== Mus musculus Tgm3 (Protein-glutamine gamma-glutamyltransferase E) ==

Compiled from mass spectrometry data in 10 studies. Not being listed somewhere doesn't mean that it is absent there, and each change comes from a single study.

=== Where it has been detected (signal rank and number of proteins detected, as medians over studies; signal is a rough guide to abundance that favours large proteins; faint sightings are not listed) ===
  saliva  #38 of 2700 (1 study)
  forepaw  #210 of 3500 (1 study)
  back skin  #380 of 3600 (1 study)
  oral lavage  #140 of 200 (1 study)
  skin  #510 of 2600 (4 studies, 170 to 1700)
  tear fluid  #550 of 1100 (1 study)
  ear dermis  #1200 of 2000 (1 study)
  back skin dermis  #1200 of 1900 (1 study)

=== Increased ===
  imiquimod with vehicle gel vs vehicle gel only — back skin of adult mice — 6.2× (n=6)

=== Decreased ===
  4 weeks vs 1 week of age — brain of C57BL/6J mice — 1.9× (n=9)